# HEBP1 (Heme binding protein 1), Macaca fascicularis

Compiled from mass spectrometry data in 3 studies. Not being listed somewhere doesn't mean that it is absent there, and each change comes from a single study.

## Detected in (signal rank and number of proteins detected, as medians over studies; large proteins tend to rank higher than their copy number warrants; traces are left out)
• cerebral cortex	rank 920 of 5300 (1 study)
• spinal cord	rank 1000 of 5200 (1 study)
• liver	rank 1300 of 4300 (1 study)

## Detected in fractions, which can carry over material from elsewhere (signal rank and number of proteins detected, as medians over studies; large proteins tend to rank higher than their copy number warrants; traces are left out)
• cerebral cortex, synaptosomes	rank 1700 of 7900 (1 study)